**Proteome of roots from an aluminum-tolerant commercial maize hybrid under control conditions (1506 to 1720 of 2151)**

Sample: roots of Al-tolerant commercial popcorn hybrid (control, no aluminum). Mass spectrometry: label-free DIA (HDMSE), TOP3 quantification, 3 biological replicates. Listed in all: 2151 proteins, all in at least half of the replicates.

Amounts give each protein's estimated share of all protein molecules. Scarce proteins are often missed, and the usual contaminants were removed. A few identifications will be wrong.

gene	protein id	protein	share (ppm)	seen in
ZEAMMB73_Zm00001d034777	A0A1D6LBA2	Nicotinate phosphoribosyltransferase	130	3/3
ZEAMMB73_Zm00001d021421	A0A1D6IAS7	UTP--glucose-1-phosphate uridylyltransferase	130	3/3
ZEAMMB73_Zm00001d032526	A0A1D6KRC2	DEAD-box ATP-dependent RNA helicase 8	130	3/3
LOC100382068	C0P432	SEC1 family transport protein SLY1	130	3/3
LOC103646447	A0A1D6EAQ6	Subtilisin-like protease SBT1.9	130	3/3
ZEAMMB73_Zm00001d033775	A0A1D6L248	Putative phosphoribosylformylglycinamidine synthase chloroplastic/mitochondrial	130	3/3
ZEAMMB73_Zm00001d046676	A0A1D6P4E8	Tryptophan synthase beta type 2	130	3/3
ZEAMMB73_Zm00001d047498	A0A1D6PAQ8	Serine/arginine-rich-splicing factor SR34	130	2/3
LOC100273860	B4FSM5	Peroxiredoxin	130	3/3
LOC100280499	C0P8I4	2-isopropylmalate synthase 1 chloroplastic	130	3/3
ZEAMMB73_Zm00001d020647	A0A1D6I5D7	Phospholipid:diacylglycerol acyltransferase 1	130	3/3
LOC732776	K7TFA7	Putative oxidoreductase, aldo/keto reductase family protein	130	3/3
ZEAMMB73_Zm00001d016091	A0A1D6H5F4	UDP-glycosyltransferase 73D1	130	3/3
ZEAMMB73_Zm00001d007301	A0A1D6F5C3	Protein disulfide-isomerase	130	3/3
ZEAMMB73_Zm00001d037004	A0A1D6LT87	Ras-related protein RABA1d	130	3/3
ZEAMMB73_Zm00001d025015	A0A1D6J424	Glucose-6-phosphate 1-dehydrogenase	130	3/3
LOC100272708	B4FQ26	IAA-amino acid hydrolase ILR1	130	3/3
nad9	Q6R9L0	NADH dehydrogenase subunit 9	130	3/3
LOC100191368	B4F8K1	60S ribosomal protein L7-2	130	3/3
ZEAMMB73_Zm00001d019221	A0A1D6HW85	Nitrile-specifier protein 1	130	3/3
ZEAMMB73_Zm00001d039518	A0A1D6MHW1	Eukaryotic initiation factor3	130	3/3
ZEAMMB73_Zm00001d009734	K7VTL4	Protein HYPER-SENSITIVITY-RELATED 4	130	3/3
ZEAMMB73_Zm00001d036835	A0A1D6LS37	Peroxidase	130	3/3
LOC100281042	A0A1D6E5Y8	Phenylalanine ammonia-lyase	130	3/3
ZEAMMB73_Zm00001d004855	A0A1D6EHT1	Actin-7	130	3/3
LOC100283397	B6THZ8	Threonine synthase	130	3/3
ZEAMMB73_Zm00001d043726	A0A1D6NEJ4	AP-1 complex subunit mu-2	130	3/3
ZEAMMB73_Zm00001d007161	A0A1D6F4D2	Peroxidase	130	3/3
LOC100192890	B4FD03	Aldolase superfamily protein	130	3/3
ZEAMMB73_Zm00001d021965	A0A1D6II57	Peroxidase	130	3/3
ZEAMMB73_Zm00001d026680	A0A1D6JIM7	Soluble inorganic pyrophosphatase 1	130	3/3
ZEAMMB73_Zm00001d029324	A0A1D6K486	Cystathionine gamma-synthase 1 chloroplastic	130	3/3
LOC100282813	B6TBM1	Alpha-soluble NSF attachment protein	130	3/3
ZEAMMB73_Zm00001d026235	A0A1D6JDH4	Phospholipid scramblase	130	3/3
ZEAMMB73_Zm00001d044106	A0A1D6NHS9	Glycosyltransferase	130	3/3
LOC100285670	B6U7Y1	Activator of 90 kDa heat shock protein ATPase	130	3/3
LOC100383424	C0PFX5	TIM-barrel signal transduction protein isoform 2	130	3/3
ALS1	Q41768	Acetolactate synthase 1, chloroplastic	130	3/3
LOC100381646	A0A1D6H4R4	Prolyl oligopeptidase family protein	130	3/3
ZEAMMB73_Zm00001d011673	K7V8H3	Farnesyl diphosphate synthase2	130	3/3
LOC100501537	C4J411	Imidazole glycerol phosphate synthase hisHF	130	3/3
LOC100381974	A0A1D6M0D0	EMC1_C domain-containing protein	130	3/3
LOC100383595	C0PHF6	AAA-ATPase ASD mitochondrial	130	3/3
ZEAMMB73_Zm00001d021400	A0A1D6IAN9	Octicosapeptide/Phox/Bem1p (PB1) domain-containing protein / tetratricopeptide repeat (TPR)-containing protein	130	3/3
LOC100284073	B4FL83	Putative uridine nucleosidase 2	130	3/3
LOC100194136	B4FHK5	NPL4 family protein	130	3/3
LOC100381602	C0HHC4	Nucleoside diphosphate kinase	120	3/3
LOC101027208	A0A1D6LY83	Pyrophosphate-energized vacuolar membrane proton pump 1	120	3/3
LOC100280772	B4FFR3	Outer envelope pore protein 16-3 chloroplastic/mitochondrial	120	3/3
ZEAMMB73_Zm00001d045323	A0A1D6NVA4	Profilin	120	3/3
ZEAMMB73_Zm00001d045352	A0A1D6NVG0	Nucleosome assembly protein 1	120	3/3
ZEAMMB73_Zm00001d040562	A0A1D6MRD4	ABC transporter B family member 21	120	3/3
LOC100191272	B4F880	Phosphoglycolate phosphatase	120	3/3
ZEAMMB73_Zm00001d006405	A0A1D6EVW5	E3 ubiquitin-protein ligase CCNB1IP1-like protein	120	3/3
IN2-2	P49249	IN2-2 protein	120	3/3
LOC100191844	B4FAD7	Transmembrane 9 superfamily member	120	3/3
ZEAMMB73_Zm00001d007792	A0A1D6F8W3	Actin-7	120	3/3
LOC100283140	B4FT23	14-3-3-like protein	120	3/3
ZEAMMB73_Zm00001d051881	A0A1D6QAM4	Protein BTR1	120	3/3
LOC100280301	B8A324	Carboxypeptidase	120	3/3
LOC101027254	H9BG22	Alpha-dioxygenase 1	120	3/3
LOC103630424	A0A1D6M5J2	DUF1682 family protein	120	3/3
ZEAMMB73_Zm00001d009749	A0A1D6FLL0	Eukaryotic translation initiation factor 2 (eIF-2) family protein	120	3/3
ZEAMMB73_Zm00001d033055	A0A1D6KW35	4-coumarate--CoA ligase-like 7	120	3/3
ZEAMMB73_Zm00001d008437	A0A1D6FCY6	Protein MEI2-like 1	120	3/3
ZEAMMB73_Zm00001d028438	A0A1D6JW86	Guanine-nucleotide-exchange protein	120	3/3
aoc2	B4FUX0	Allene oxide cyclase 3 chloroplastic	120	3/3
LOC100191375	A0A1D6N4Z9	Membrane-associated protein VIPP1 chloroplastic	120	3/3
ZEAMMB73_Zm00001d009211	A0A1D6FI64	GTP-binding protein SAR1A	120	3/3
ZEAMMB73_Zm00001d008531	A0A1D6FDT4	Uncharacterized protein	120	3/3
ZEAMMB73_Zm00001d036334	A0A1D6LLU9	Prolyl oligopeptidase family protein	120	3/3
LOC100191592	B4F9D5	Basic endochitinase B	120	3/3
ZEAMMB73_Zm00001d011192	A0A1D6FXP9	Carbamoyl-phosphate synthase large chain chloroplastic	120	3/3
LOC100193503	B6SLS0	ATP-dependent RNA helicase DBP5	120	3/3
LOC103630430	A0A1D6M5N9	Delta-1-pyrroline-5-carboxylate synthase	120	3/3
LOC100281211	A0A1D6FB02	DNA-binding protein	120	3/3
LOC100381648	C0HHS2	Transmembrane 9 superfamily member	120	3/3
ZEAMMB73_Zm00001d003298	A0A1D6E8G3	Actin-7	120	3/3
LOC100193253	A0A1D6I6V3	ATP phosphoribosyltransferase 2 chloroplastic	120	3/3
LOC100193085	A0A1D6NGC3	Ras-related protein RABA1f	120	3/3
ZEAMMB73_Zm00001d005157	A0A1D6EKN7	Glutamine-dependent NAD(+) synthetase	120	3/3
ZEAMMB73_Zm00001d034427	A0A1D6L7K2	Systemin receptor SR160	120	3/3
ZEAMMB73_Zm00001d004105	A0A1D6EDG4	40S ribosomal protein S4-3	120	3/3
LOC100191802	B4FA76	Dolichyl-diphosphooligosaccharide--protein glycosyltransferase 48 kDa subunit	120	3/3
ZEAMMB73_Zm00001d024869	A0A1D6J2H2	3-isopropylmalate dehydratase large subunit	120	3/3
ZEAMMB73_Zm00001d031815	A0A1D6KLD7	Patatin	120	3/3
LOC103649707	A0A1D6MKP3	Import inner membrane translocase subunit	120	3/3
ZEAMMB73_Zm00001d003846	A0A1D6EBW4	Mitochondrial import inner membrane translocase subunit Tim17/Tim22/Tim23 family protein	120	3/3
LOC100282376	B6T6S5	Glucose-6-phosphate 1-epimerase	120	3/3
ZEAMMB73_Zm00001d017639	A0A1D6HG33	Chitinase 1	120	3/3
LOC100280306	A0A1D6HHJ4	Ornithine carbamoyltransferase chloroplastic	120	3/3
ZEAMMB73_Zm00001d018145	A0A1D6HL34	Presequence protease 2 chloroplastic/mitochondrial	120	3/3
ZEAMMB73_Zm00001d008788	A0A1D6FFH0	Eukaryotic translation initiation factor 3 subunit A	120	3/3
LOC100274310	B4FVS0	Serine/threonine-protein phosphatase	120	3/3
LOC541986	A0A1D6JPH5	Glutathione reductase	120	3/3
ZEAMMB73_Zm00001d047981	A0A1D6PFB2	Glutamate decarboxylase	120	3/3
LOC100284856	A0A1D6L8V0	Glycosyltransferase	120	3/3
LOC100285274	A0A1D6FGJ9	Peroxidase	120	3/3
LOC100191418	B4F8R5	Putative beta-D-xylosidase 7	120	3/3
ZEAMMB73_Zm00001d016559	A0A1D6H8W7	Ubiquitin-activating enzyme E1 domain-containing protein 1	120	3/3
LOC100283476	B6TIQ4	AP-2 complex subunit mu	120	3/3
ZEAMMB73_Zm00001d023376	C4J9Y2	Aluminum-induced protein homolog1	120	3/3
ZEAMMB73_Zm00001d009753	A0A1D6FLP3	ATP-dependent zinc metalloprotease FTSH 4 mitochondrial	120	3/3
ZEAMMB73_Zm00001d010920	A0A1D6FUY2	S-adenosylmethionine synthase	120	3/3
LOC100280801	B4FSL2	40S ribosomal protein S25-2	120	3/3
LOC100273227	B4FTR6	3'-5' exonuclease domain-containing protein / K homology domain-containing protein / KH domain-containing protein	120	3/3
ZEAMMB73_Zm00001d017869	A0A1D6HIK3	Aspartyl protease AED1	120	3/3
ZEAMMB73_Zm00001d032699	A0A1D6KT27	Transportin MOS14	120	3/3
ZEAMMB73_Zm00001d024633	A0A1D6J0S6	Monodehydroascorbate reductase 5 mitochondrial	120	3/3
ZEAMMB73_Zm00001d047695	A0A1D6PCG3	Putative pyridoxal phosphate (PLP)-dependent transferase family protein	120	3/3
LOC100193244	B4FEC3	Pyruvate kinase	120	3/3
LOC100284317	B6TSB3	Glucose-6-phosphate 1-dehydrogenase	110	3/3
ZEAMMB73_Zm00001d019040	A0A1D6HUN2	D-2-hydroxyglutarate dehydrogenase mitochondrial	110	3/3
ZEAMMB73_Zm00001d014294	A0A1D6GRS9	Acetyl-CoA carboxylase 1	110	3/3
LOC103637796	A0A1D6NRA8	Dynamin-2A	110	3/3
LOC103635662	K7V3I9	Putative carboxylesterase 17	110	3/3
LOC110120361	K7VNQ7	Mitochondrial import receptor subunit TOM40-1	110	3/3
LOC109943508	B6UG51	Cytochrome b5	110	3/3
LOC100280334	B8A390	Vacuolar-type H+-pyrophosphatase5	110	3/3
ZEAMMB73_Zm00001d043059	A0A1D6N881	Protein FATTY ACID EXPORT 3 chloroplastic	110	3/3
LOC100383092	Q5GAU6	NAD(P)-binding Rossmann-fold superfamily protein	110	3/3
ZEAMMB73_Zm00001d004591	A0A1D6EGG2	60 kDa jasmonate-induced protein	110	3/3
LOC103625947	A0A1D6GJ68	Threonine dehydratase	110	3/3
PHYT I	Q9T0N7	Phytase	110	3/3
ZEAMMB73_Zm00001d033210	A0A1D6KWY6	Chaperone protein dnaJ 3	110	3/3
ZEAMMB73_Zm00001d007133	A0A1D6F451	Histone-arginine methyltransferase CARM1	110	3/3
LOC100275408	B4FVE1	NADPH:quinone oxidoreductase	110	3/3
ZEAMMB73_Zm00001d047306	A0A1D6P8L4	Putative ubiquitin conjugation factor E4	110	3/3
LOC100282962	B6TDA2	Protein binding protein	110	3/3
ZEAMMB73_Zm00001d053765	A0A1D6QS47	Vacuolar proton pump3	110	3/3
IN2-1	P49248	Protein IN2-1	110	3/3
ZEAMMB73_Zm00001d012420	A0A1D6G8N6	Heat shock 70 kDa protein	110	3/3
LOC541811	Q9M639	Coatomer subunit epsilon	110	3/3
ZEAMMB73_Zm00001d036858	A0A1D6LS59	23-bisphosphoglycerate-independent phosphoglycerate mutase 1	110	3/3
ZEAMMB73_Zm00001d012027	A0A1D6G5W9	Dynamin-related protein 3A	110	3/3
ZEAMMB73_Zm00001d050666	C4J9M7	2-Cys peroxiredoxin BAS1 chloroplastic	110	3/3
ZEAMMB73_Zm00001d014820	A0A1D6GWL6	GDSL esterase/lipase	110	3/3
HSP82	Q08277	Heat shock protein 82	110	3/3
ZEAMMB73_Zm00001d017985	A0A1D6HJS3	Pyruvate dehydrogenase E1 component alpha subunit	110	3/3
nfc101	Q8L8G4	Nucleosome/chromatin assembly factor group C	110	3/3
ZEAMMB73_Zm00001d009950	A0A1D6FNB9	Heat shock 70 kDa protein 14	110	3/3
ZEAMMB73_Zm00001d048081	A0A1D6PGW9	Methionine--tRNA ligase cytoplasmic	110	3/3
ZEAMMB73_Zm00001d011886	A0A1D6G4P8	Putative O-Glycosyl hydrolase superfamily protein	110	3/3
ZEAMMB73_Zm00001d037934	A0A1D6M1Z3	UDP-glucuronic acid decarboxylase 4	110	3/3
ZEAMMB73_Zm00001d023216	A0A1D6IQ15	HXXXD-type acyl-transferase family protein	110	3/3
ZEAMMB73_Zm00001d032608	A0A1D6KS92	Alpha-galactosidase	110	3/3
ZEAMMB73_Zm00001d038948	A0A1D6MBZ9	Glutamate synthase 1	110	3/3
ZEAMMB73_Zm00001d041035	A0A1D6MTS4	Ubiquitin carboxyl-terminal hydrolase 13	110	3/3
ZEAMMB73_Zm00001d029542	A0A1D6K5T9	Uncharacterized protein	110	3/3
ZEAMMB73_Zm00001d025951	A0A1D6JB36	Kinesin-related protein15	110	3/3
LOC100279222	A0A1D6QPB3	Spermine synthase	110	3/3
ZEAMMB73_Zm00001d050125	K7TVD9	Putative sucrose-phosphate synthase family protein isoform 1	110	3/3
CPK2	P49101	Calcium-dependent protein kinase 2	110	3/3
ZEAMMB73_Zm00001d030677	A0A1D6KDX1	Diaminopimelate epimerase chloroplastic	110	3/3
LOC113687172	A0A1D6EC22	Glycine--tRNA ligase mitochondrial 1	110	3/3
LOC103634444	A0A1D6IP62	Pyruvate decarboxylase 2	110	3/3
ZEAMMB73_Zm00001d001913	A0A1D6DU94	Ubiquitin-conjugating enzyme E2 11	110	3/3
CYP71Z16	A0A1D6GQ67	Dolabradiene monooxygenase	110	3/3
LOC103647611	A0A1D6ETQ1	Cytochrome P450 71A26	110	3/3
ZEAMMB73_Zm00001d032467	A0A1D6KR20	Cytochrome P450 84A1	110	3/3
ZEAMMB73_Zm00001d016566	A0A1D6H8X3	Gamma carbonic anhydrase-like 2 mitochondrial	110	3/3
ZEAMMB73_Zm00001d032584	A0A1D6KRW7	Actin-11	110	3/3
LOC100277067	B6TNK2	2-oxoglutarate (2OG) and Fe(II)-dependent oxygenase superfamily protein	110	3/3
LOC100280467	B6SGM5	Putative voltage-gated potassium channel subunit beta	110	3/3
LOC100282429	C4J2K0	Putative voltage-gated potassium channel subunit beta	110	3/3
ZEAMMB73_Zm00001d053960	A0A1D6QTW7	3-isopropylmalate dehydratase large subunit	100	3/3
ZEAMMB73_Zm00001d031204	A0A1D6KGV8	Alpha/beta-Hydrolases superfamily protein	100	3/3
LOC100193240	B4FB66	40S ribosomal protein S5-2	100	3/3
LOC100193115	B6SUK9	L-ornithine N5-acetyltransferase NATA1	100	3/3
ZEAMMB73_Zm00001d024009	A0A1D6IXA1	Chaperone protein ClpC1 chloroplastic	100	3/3
ZEAMMB73_Zm00001d043261	A0A1D6N9T5	Universal stress protein PHOS34	100	3/3
LOC100284056	C0P5V6	Hydroxycinnamoyltransferase10	100	3/3
LOC103634615	A0A1D6K1W7	ABC transporter E family member 2	100	3/3
ZEAMMB73_Zm00001d006437	A0A1D6EW99	Monothiol glutaredoxin-S17	100	3/3
ZEAMMB73_Zm00001d011336	A0A1D6FZ20	UBP1-associated protein 2C	100	3/3
ZEAMMB73_Zm00001d023362	A0A1D6ISZ9	Arginine decarboxylase	100	3/3
ZEAMMB73_Zm00001d048511	A0A1D6PLA4	AP-2 complex subunit alpha-2	100	3/3
ZEAMMB73_Zm00001d031066	A0A1D6KGA2	Alpha/beta-Hydrolases superfamily protein	100	3/3
LOC100272519	A0A1D6KPB2	Dihydrolipoamide acetyltransferase component of pyruvate dehydrogenase complex	100	3/3
ZEAMMB73_Zm00001d044222	A0A1D6NJS8	Tetratricopeptide repeat (TPR)-containing protein	100	3/3
ZEAMMB73_Zm00001d051804	A0A1D6Q9W2	Glutamine synthetase	100	3/3
p5cr	Q4TZJ2	Pyrroline-5-carboxylate reductase	100	3/3
ZEAMMB73_Zm00001d036301	A0A1D6LLM8	Pre-mRNA-processing-splicing factor 8A	100	3/3
ZEAMMB73_Zm00001d047897	A0A1D6PEJ6	Protein TOPLESS	100	3/3
LOX5	A1XCI0	Lipoxygenase	100	3/3
ZEAMMB73_Zm00001d027612	C0PF32	Glutamate--tRNA ligase cytoplasmic	100	3/3
LOC100191479	B4F8Y4	Transmembrane 9 superfamily member	100	3/3
LOC100286141	B6T9S6	Retrotransposon protein SINE subclass	100	3/3
ZEAMMB73_Zm00001d051227	A0A1D6Q5P0	Alcohol dehydrogenase-like 6	100	3/3
ZEAMMB73_Zm00001d046915	A0A1D6P5F8	Putative AMP-dependent synthetase and ligase superfamily protein	100	3/3
LOC100191987	B4FAW7	Histidinol-phosphate aminotransferase 2 chloroplastic	100	2/3
LOC100191314	B4F8D2	60S ribosomal protein L4-1	100	3/3
LOC100383555	C0PH06	Peptidyl-prolyl cis-trans isomerase CYP40	100	3/3
ZEAMMB73_Zm00001d004667	A0A1D6EGW1	Protein transport protein Sec24-like CEF	100	3/3
LOC103625850	A0A1D6GGD7	Allene oxide synthase chloroplastic	100	3/3
ZEAMMB73_Zm00001d045911	C0P6A0	Uncharacterized conserved protein (UCP030210)	100	3/3
LOC100274585	B4G233	Dirigent protein	100	3/3
LOC100282933	B6TCZ1	Spermidine synthase 1	100	3/3
ZEAMMB73_Zm00001d032989	A0A1D6KVM3	Serine/threonine-protein phosphatase	100	3/3
LOC100274532	B4FU03	Lecithin-cholesterol acyltransferase-like 1	100	3/3
LOC100382554	B6UC65	Benzoxazinone synthesis4	100	3/3
ZEAMMB73_Zm00001d030172	A0A1D6KAR0	Serine carboxypeptidase-like 19	100	3/3
ZEAMMB73_Zm00001d024755	A0A1D6J1P7	PTI1-like tyrosine-protein kinase 3	100	3/3
LOC103653246	A0A1D6PYJ4	Thiaminase1	99	3/3
ZEAMMB73_Zm00001d038143	A0A1D6M3T8	GDSL esterase/lipase	99	3/3
LOC100856957	A0A1D6NEY9	Glutathione S-transferase GSTU6	99	3/3
LOC100272249	A0A1D6E566	AP-4 complex subunit mu	99	3/3
LOC100383591	C0PHF1	AP-4 complex subunit epsilon	99	3/3
LOC103644177	A0A1D6L7N7	Pyruvate kinase	98	3/3
ZEAMMB73_Zm00001d005504	A0A1D6ENH9	Ras-related protein RABA4c	98	3/3
ZEAMMB73_Zm00001d036905	A0A1D6LSE0	Transducin/WD40 repeat-like superfamily protein	97	3/3
ZEAMMB73_Zm00001d027326	A0A1D6JKV2	Actin-related protein 4	97	3/3
ZEAMMB73_Zm00001d038535	A0A1D6M725	60S ribosomal protein L30-2	97	3/3
ZEAMMB73_Zm00001d038897	A0A1D6MBR6	Short-chain dehydrogenase/reductase SDRA	97	3/3
LOC100278440	B4FKW0	Thioredoxin superfamily protein	97	3/3